Human herpesvirus 1 ICP0 – E3 ubiquitin-protein ligase ICP0 [P08393]

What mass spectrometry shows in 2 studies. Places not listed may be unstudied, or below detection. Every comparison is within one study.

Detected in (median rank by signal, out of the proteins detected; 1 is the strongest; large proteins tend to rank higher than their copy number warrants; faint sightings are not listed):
- monocyte-derived mature dendritic cells (Homo sapiens with Human alphaherpesvirus 1) | no. 250 of 3900 (1 study)
- mature monocyte-derived dendritic cells (Homo sapiens with human herpesvirus 1) | no. 300 of 3800 (1 study)
- mature monocyte-derived dendritic cells (Homo sapiens with human herpesvirus 2) | no. 1000 of 3800 (1 study)
- monocyte-derived mature dendritic cells (Homo sapiens with Human alphaherpesvirus 2) | no. 1100 of 3900 (1 study)
- iPSC-derived neurons (Homo sapiens with Human alphaherpesvirus 1) | no. 5200 of 8400 (1 study)

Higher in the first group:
- human iPSC-derived (KOLF2.1J) neurons differentiated for 21 days | HSV-1 (MOI 0.1, 5 days) vs mock infection | 17x (n=3)
- human iPSC-derived (KOLF2.1J) neurons differentiated for 21 days | HSV-1 (MOI 1, 5 days) vs mock infection | 19x (n=3)
- human iPSC-derived (KOLF2.1J) neurons differentiated for 21 days | HSV-1 (MOI 5, 5 days) vs mock infection | 30x (n=3)